## Ixodes ricinus A0A131XXT4 – putative enoyl-coa hydratase

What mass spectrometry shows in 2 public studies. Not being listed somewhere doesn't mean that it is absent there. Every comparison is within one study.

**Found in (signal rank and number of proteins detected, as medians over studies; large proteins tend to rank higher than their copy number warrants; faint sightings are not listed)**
midgut  rank 190 of 930 (2 studies, 180 to 190)

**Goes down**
midgut of adult female Ixodes ricinus ticks | 3 days of feeding vs unfed | 1.8x (n=3)
midgut of adult female Ixodes ricinus ticks | 5 days of feeding vs unfed | 3.1x (n=3)
midgut of adult female Ixodes ricinus ticks | 4 days after detachment vs unfed | 6.2x (n=3)
midgut of adult female Ixodes ricinus ticks | 6 days after detachment vs unfed | 4.3x (n=3)
midgut of adult female Ixodes ricinus ticks | 11 days after detachment vs unfed | 2.3x (n=3)